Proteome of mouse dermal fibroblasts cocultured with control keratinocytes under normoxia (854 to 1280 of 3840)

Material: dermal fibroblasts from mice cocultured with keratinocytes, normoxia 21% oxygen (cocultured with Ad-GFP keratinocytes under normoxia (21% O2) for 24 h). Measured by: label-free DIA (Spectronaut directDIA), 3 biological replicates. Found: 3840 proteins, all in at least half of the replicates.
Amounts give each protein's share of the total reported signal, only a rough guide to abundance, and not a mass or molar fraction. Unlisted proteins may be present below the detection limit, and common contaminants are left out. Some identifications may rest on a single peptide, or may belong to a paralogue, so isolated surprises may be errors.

gene name,accession,share (%)
Tor1aip1,Q921T2,0.02
Gmfb,Q9CQI3,0.02
Ubqln2,Q9QZM0,0.02
Rtcb,Q99LF4,0.02
Dnm2,P39054,0.02
Nudc,O35685,0.02
Nt5c,Q9JM14,0.02
Ssb,P32067,0.02
Eif4a3,Q91VC3,0.02
Akap12,Q9WTQ5,0.02
Psmd2,Q8VDM4,0.02
Ppp1ca,P62137,0.02
Ehd1,Q9WVK4,0.02
Tnpo1,Q8BFY9,0.02
Glipr2,Q9CYL5,0.02
Acads,Q07417,0.02
Mydgf,Q9CPT4,0.02
Ripk3,Q9QZL0,0.019
Ctnna1,P26231,0.019
Cars1,Q9ER72,0.019
Pbxip1,Q3TVI8,0.019
Dazap1,Q9JII5,0.019
Fbl,P35550,0.019
Hnrnph2,P70333,0.019
Erlin2,Q8BFZ9,0.019
Cpne3,Q8BT60,0.019
Sgpl1,Q8R0X7,0.019
Lap3,Q9CPY7,0.019
Snx3,O70492,0.019
Acot9,Q9R0X4,0.019
Nsdhl,Q9R1J0,0.019
Nudcd2,Q9CQ48,0.019
Pafah1b1,P63005,0.019
Cyc1,Q9D0M3,0.019
Scpep1,Q920A5,0.019
Atp1b3,P97370,0.019
Acadvl,P50544,0.019
Galk1,Q9R0N0,0.019
Apex1,P28352,0.019
M6pr,P24668,0.019
Psph,Q99LS3,0.019
Dad1,P61804,0.019
Psmb3,Q9R1P1,0.019
Atp5if1,O35143,0.019
Vwa5a,Q99KC8,0.019
Ugdh,O70475,0.019
Itgav,P43406,0.019
Psmd11,Q8BG32,0.019
Nans,Q99J77,0.019
Ddx6,P54823,0.019
Gripap1,Q8VD04,0.019
Lrpap1,P55302,0.019
Wars1,P32921,0.019
Atl3,Q91YH5,0.019
Slc25a24,Q8BMD8,0.019
Got1,P05201,0.019
Usp14,Q9JMA1,0.019
Prmt1,Q9JIF0,0.019
Gpc4,P51655,0.019
Spr,Q64105,0.018
Mtch2,Q791V5,0.018
Bclaf1,Q8K019,0.018
Ilf3,Q9Z1X4,0.018
Pgm1,Q9D0F9,0.018
Lgmn,O89017,0.018
Pde4dip,Q80YT7,0.018
Usp5,P56399,0.018
Plin3,Q9DBG5,0.018
Csrp2,P97314,0.018
Khdrbs1,Q60749,0.018
Fhl2,O70433,0.018
Ly6a,P05533,0.018
Rab10,P61027,0.018
U2af2,P26369,0.018
Psmd8,Q9CX56,0.018
Vasp,P70460,0.018
Eif3g,Q9Z1D1,0.018
Ptges,Q9JM51,0.018
Xpnpep1,Q6P1B1,0.018
Dcakd,Q8BHC4,0.018
Ctsl,P06797,0.018
Fah,P35505,0.018
Snrpg,P62309,0.018
Rab21,P35282,0.018
Ppp1r12a,Q9DBR7,0.018
Nras,P08556,0.018
Tmem33,Q9CR67,0.018
Vps29,Q9QZ88,0.018
Pld3,O35405,0.018
Ddx39b,Q9Z1N5,0.018
Atp6v1e1,P50518,0.018
Tpd52l2,Q9CYZ2,0.018
Lta4h,P24527,0.018
Rexo2,Q9D8S4,0.018
Acaa2,Q8BWT1,0.018
Sec23ip,Q6NZC7,0.018
Blvrb,Q923D2,0.018
Tmem258,P61166,0.018
Mbnl2,Q8C181,0.018
Fhl3,Q9R059,0.017
Tmem119,Q8R138,0.017
Cycs,P62897,0.017
Tbc1d2b,Q3U0J8,0.017
Derl1,Q99J56,0.017
Tm9sf2,P58021,0.017
Psmd1,Q3TXS7,0.017
Dhx15,O35286,0.017
Hp1bp3,Q3TEA8,0.017
Nap1l4,Q78ZA7,0.017
Otub1,Q7TQI3,0.017
Pon3,Q62087,0.017
Rcc2,Q8BK67,0.017
Dbnl,Q62418,0.017
Ctbp1,O88712,0.017
Rbms1,Q91W59,0.017
Wbp2,P97765,0.017
Nsf,P46460,0.017
Plpp3,Q99JY8,0.017
Rcn1,Q05186,0.017
Tomm40,Q9QYA2,0.017
Tpp2,Q64514,0.017
Spcs2,Q9CYN2,0.017
Psme2,P97372,0.017
Rhoc,Q62159,0.017
Srp14,P16254,0.017
Akr1b8,P45377,0.017
Elob,P62869,0.017
Sf3b3,Q921M3,0.017
Actr1a,P61164,0.017
Sar1a,P36536,0.017
Fkbp11,Q9D1M7,0.017
Cdc37,Q61081,0.017
Xpo1,Q6P5F9,0.017
Glrx3,Q9CQM9,0.017
Pdlim4,P70271,0.017
Bcat1,P24288,0.017
Hadh,Q61425,0.017
G3bp2,P97379,0.017
Sypl1,O09117,0.017
Ctnnb1,Q02248,0.016
Snx1,Q9WV80,0.016
Cbx3,P23198,0.016
Nop56,Q9D6Z1,0.016
Nop58,Q6DFW4,0.016
Gstm5,P48774,0.016
Zmpste24,Q80W54,0.016
Mthfd1,Q922D8,0.016
Asah1,Q9WV54,0.016
Acat2,Q8CAY6,0.016
Prrc1,Q3UPH1,0.016
Psme1,P97371,0.016
H2-L,P01897,0.016
Des,P31001,0.016
Fabp4,P04117,0.016
Impa1,O55023,0.016
Eif1a,Q60872,0.016
Ghitm,Q91VC9,0.016
Praf2,Q9JIG8,0.016
Srprb,P47758,0.016
Dnajc10,Q9DC23,0.016
H6pd,Q8CFX1,0.016
Gpx4,O70325,0.016
Fam114a1,Q9D281,0.016
Txndc12,Q9CQU0,0.016
Hspg2,Q05793,0.016
Ddt,O35215,0.016
Susd2,Q9DBX3,0.016
Tmed5,Q9CXE7,0.016
Cbr3,Q8K354,0.016
Fis1,Q9CQ92,0.016
Fth1,P09528,0.016
Mat2a,Q3THS6,0.016
Uqcr10,Q8R1I1,0.016
Ero1a,Q8R180,0.016
U2af1,Q9D883,0.016
Idi1,P58044,0.016
Vps25,Q9CQ80,0.016
Dpep1,P31428,0.016
Uba2,Q9Z1F9,0.016
Cyp51a1,Q8K0C4,0.015
Ugp2,Q91ZJ5,0.015
Tmx3,Q8BXZ1,0.015
Cyp4b1,Q64462,0.015
Eif4b,Q8BGD9,0.015
Tnks1bp1,P58871,0.015
Ptgr3,Q8BGC4,0.015
Pitpna,P53810,0.015
Slc25a1,Q8JZU2,0.015
Psmd6,Q99JI4,0.015
Aga,Q64191,0.015
Plxnb2,B2RXS4,0.015
Srsf6,Q3TWW8,0.015
Farsb,Q9WUA2,0.015
Ola1,Q9CZ30,0.015
Ak3,Q9WTP7,0.015
Ppp2r2a,Q6P1F6,0.015
Sacm1l,Q9EP69,0.015
Gnai3,Q9DC51,0.015
Tra2b,P62996,0.015
Mtap,Q9CQ65,0.015
Epdr1,Q99M71,0.015
Aimp2,Q8R010,0.015
Msrb3,Q8BU85,0.015
Pycr1,Q922W5,0.015
Dnajb4,Q9D832,0.015
Bub3,Q9WVA3,0.015
Ncstn,P57716,0.015
Ndufb9,Q9CQJ8,0.015
Hnrnpa0,Q9CX86,0.015
Cox5a,P12787,0.015
Csde1,Q91W50,0.015
Gpx8,Q9D7B7,0.015
Gmppb,Q8BTZ7,0.015
Acadsb,Q9DBL1,0.015
Kpna4,O35343,0.015
Rnps1,Q99M28,0.015
Mtdh,Q80WJ7,0.014
Chchd2,Q9D1L0,0.014
Calm1/Calm2/Calm3,P0DP26,0.014
Cpsf6,Q6NVF9,0.014
Ppfia3,P60469,0.014
Upf1,Q9EPU0,0.014
Lonp1,Q8CGK3,0.014
Fxr1,Q61584,0.014
Mesd,Q9ERE7,0.014
Uap1l1,Q3TW96,0.014
Adprh,P54923,0.014
Acat1,Q8QZT1,0.014
Psmd5,Q8BJY1,0.014
Mcts1,Q9DB27,0.014
Gart,Q64737,0.014
Nptn,P97300,0.014
Dync1i2,O88487,0.014
Camk2d,Q6PHZ2,0.014
Ctsh,P49935,0.014
Rbm14,Q8C2Q3,0.014
Abcf2,Q99LE6,0.014
Ruvbl1,P60122,0.014
Ndufa10,Q99LC3,0.014
Uggt1,Q6P5E4,0.014
Nomo1,Q6GQT9,0.014
Map1s,Q8C052,0.014
Cacybp,Q9CXW3,0.014
Fkbp5,Q64378,0.014
Nnt,Q61941,0.014
Prss23,Q9D6X6,0.014
Cyb5r1,Q9DB73,0.014
Eif5,P59325,0.014
Stat3,P42227,0.014
Rab5b,P61021,0.014
Pdcd6,P12815,0.014
Slc7a5,Q9Z127,0.014
Wfs1,P56695,0.014
Asph,Q8BSY0,0.014
Psmb8,P28063,0.014
Ikbkb,O88351,0.014
Marcksl1,P28667,0.014
Ssrp1,Q08943,0.014
Tubb2b,Q9CWF2,0.014
Rbmxl1,Q91VM5,0.014
Snrpb2,Q9CQI7,0.014
Gps1,Q99LD4,0.014
Gba1,P17439,0.014
Map2k1,P31938,0.014
Chmp2a,Q9DB34,0.014
Crk,Q64010,0.014
Bsg,P18572,0.014
Decr1,Q9CQ62,0.013
Rdh11,Q9QYF1,0.013
Eif2a,Q8BJW6,0.013
Ndufa8,Q9DCJ5,0.013
Enah,Q03173,0.013
Snx9,Q91VH2,0.013
Cops2,P61202,0.013
Map2k2,Q63932,0.013
Prnp,P04925,0.013
Nup93,Q8BJ71,0.013
Ndufb4,Q9CQC7,0.013
Pfkl,P12382,0.013
Vamp3,P63024,0.013
Adh7,Q64437,0.013
Hdac2,P70288,0.013
Ilf2,Q9CXY6,0.013
Ist1,Q9CX00,0.013
Gfus,P23591,0.013
Chchd3,Q9CRB9,0.013
Vps26a,P40336,0.013
Map7d1,A2AJI0,0.013
Septin8,Q8CHH9,0.013
Itpa,Q9D892,0.013
Btf3l4,Q9CQH7,0.013
Vapb,Q9QY76,0.013
Fam162a,Q9D6U8,0.013
Sae1,Q9R1T2,0.013
Eif3m,Q99JX4,0.013
Slc1a5,P51912,0.013
Rbx1,P62878,0.013
Sumo1,P63166,0.013
Ppp1r14a,Q91VC7,0.013
Glod4,Q9CPV4,0.013
Pak2,Q8CIN4,0.013
Nucks1,Q80XU3,0.013
Bri3bp,Q8BXV2,0.013
Sdhc,Q9CZB0,0.013
Dync1li2,Q6PDL0,0.013
Ubap2l,Q80X50,0.013
Tsn,Q62348,0.013
Copz1,P61924,0.013
Tomm70,Q9CZW5,0.013
Maoa,Q64133,0.013
Adss2,P46664,0.013
Echs1,Q8BH95,0.013
Fkbp3,Q62446,0.013
Tnc,Q80YX1,0.013
Pgrmc2,Q80UU9,0.013
Snrpa1,P57784,0.013
Adh1,P00329,0.013
Uqcrb,Q9D855,0.013
Eif3d,O70194,0.013
Map1lc3b,Q9CQV6,0.013
Lss,Q8BLN5,0.013
Cd63,P41731,0.013
Slc16a3,P57787,0.013
Tln2,Q71LX4,0.013
Gaa,P70699,0.013
Ptpn11,P35235,0.013
Kank2,Q8BX02,0.013
Lims2,Q91XD2,0.013
Ppp1r18,Q8BQ30,0.013
Eif4g2,Q62448,0.012
Hprt1,P00493,0.012
Aldh9a1,Q9JLJ2,0.012
Dnajb11,Q99KV1,0.012
Kdelr3,Q8R1L4,0.012
Snx2,Q9CWK8,0.012
Ipo7,Q9EPL8,0.012
Ncln,Q8VCM8,0.012
Arpp19,P56212,0.012
Pcnp,Q6P8I4,0.012
Ndufv1,Q91YT0,0.012
Btf3,Q64152,0.012
Nolc1,E9Q5C9,0.012
Yap1,P46938,0.012
Tapbp,Q9R233,0.012
Mmp14,P53690,0.012
Nkain4,Q9JMG4,0.012
Ddah2,Q99LD8,0.012
Tcea1,P10711,0.012
Ubl5,Q9EPV8,0.012
Ndufb10,Q9DCS9,0.012
Ndufa13,Q9ERS2,0.012
Sqor,Q9R112,0.012
Rbm39,Q8VH51,0.012
Snrnp70,Q62376,0.012
Blmh,Q8R016,0.012
Eif3k,Q9DBZ5,0.012
Ncam1,P13595,0.012
Cst3,P21460,0.012
Eif1,P48024,0.012
Srpra,Q9DBG7,0.012
Trap1,Q9CQN1,0.012
Ndrg1,Q62433,0.012
Lgals3bp,Q07797,0.012
Mtarc2,Q922Q1,0.012
Pttg1ip,Q8R143,0.012
Hspa4l,P48722,0.012
Api5,O35841,0.012
Rock2,P70336,0.012
Comt,O88587,0.012
Plpp1,Q61469,0.012
Col5a1,O88207,0.012
Rhog,P84096,0.012
Npepps,Q11011,0.012
Srrm2,Q8BTI8,0.012
Mcam,Q8R2Y2,0.012
Get3,O54984,0.012
Hmgb2,P30681,0.012
Psmd9,Q9CR00,0.012
Rangap1,P46061,0.012
Emc2,Q9CRD2,0.012
Cr1l,Q64735,0.012
Cyp1b1,Q64429,0.012
Prps1,Q9D7G0,0.012
Ndufs2,Q91WD5,0.012
Blvra,Q9CY64,0.012
Sdf2,Q9DCT5,0.012
Ruvbl2,Q9WTM5,0.012
Tmem263,Q9DAM7,0.012
Sec62,Q8BU14,0.012
Glb1,P23780,0.012
Dctn1,O08788,0.012
Q8C3W1,Q8C3W1,0.012
Vps4b,P46467,0.012
Ptpa,P58389,0.012
Snrpf,P62307,0.012
Cd248,Q91V98,0.012
Ppp1r7,Q3UM45,0.012
Nudt21,Q9CQF3,0.012
Dnaja1,P63037,0.012
Fkbp2,P45878,0.012
Ndufs8,Q8K3J1,0.012
Csnk2b,P67871,0.012
Ubxn1,Q922Y1,0.012
Gsk3b,Q9WV60,0.012
Psap,Q61207,0.012
Arl8b,Q9CQW2,0.011
Uqcrfs1,Q9CR68,0.011
Ythdf3,Q8BYK6,0.011
Flii,Q9JJ28,0.011
Sub1,P11031,0.011
Naa15,Q80UM3,0.011
Pmm2,Q9Z2M7,0.011
Nutf2,P61971,0.011
Serpina3n,Q91WP6,0.011
Pdxdc1,Q99K01,0.011
Ndufb6,Q3UIU2,0.011
Metap1,Q8BP48,0.011
Ndufa9,Q9DC69,0.011
P3h3,Q8CG70,0.011
Dnajc3,Q91YW3,0.011
Top2b,Q64511,0.011
Snrpe,P62305,0.011
Memo1,Q91VH6,0.011
Flot1,O08917,0.011
Sf3b1,Q99NB9,0.011
Eloc,P83940,0.011
Ctsk,P55097,0.011